== Ixodes ricinus 60S ribosomal protein L13a (rpl13A) ==

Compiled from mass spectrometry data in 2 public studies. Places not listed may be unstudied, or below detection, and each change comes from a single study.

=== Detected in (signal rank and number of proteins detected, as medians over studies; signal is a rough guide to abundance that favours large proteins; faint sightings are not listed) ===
- midgut | #470 of 820 (1 study)

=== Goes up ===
- 1 day of feeding vs unfed — midgut of adult female Ixodes ricinus ticks — quantified only in 1 day fed (n=3)
- 3 days of feeding vs unfed — midgut of adult female Ixodes ricinus ticks — quantified only in 3 days fed (n=3)
- 5 days of feeding vs unfed — midgut of adult female Ixodes ricinus ticks — quantified only in 5 days fed (n=3)